== Fibrinogen C-terminal domain-containing protein (FCN2) in Canis lupus ==

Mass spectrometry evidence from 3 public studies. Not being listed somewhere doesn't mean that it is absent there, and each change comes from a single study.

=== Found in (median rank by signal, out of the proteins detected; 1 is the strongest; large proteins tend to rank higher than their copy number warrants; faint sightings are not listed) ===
* blood plasma — rank 100 of 220 (1 study)

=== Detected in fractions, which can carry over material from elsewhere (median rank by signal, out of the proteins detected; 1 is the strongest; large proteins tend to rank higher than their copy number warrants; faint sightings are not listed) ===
* cerebrospinal fluid, SEC fraction 4 — rank 300 of 1100 (1 study)
* cerebrospinal fluid, SEC fraction 5 — rank 320 of 1200 (1 study)

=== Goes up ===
* serum of client-owned dogs; MMVD stage B1 vs healthy: 1.5× (n=12)

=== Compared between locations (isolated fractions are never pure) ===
* pooled cerebrospinal fluid from dogs; SEC fraction 3 vs SEC fraction 4: 270× lower (n=3)
* pooled cerebrospinal fluid from dogs; SEC fraction 3 vs SEC fraction 5: 120× lower (n=3)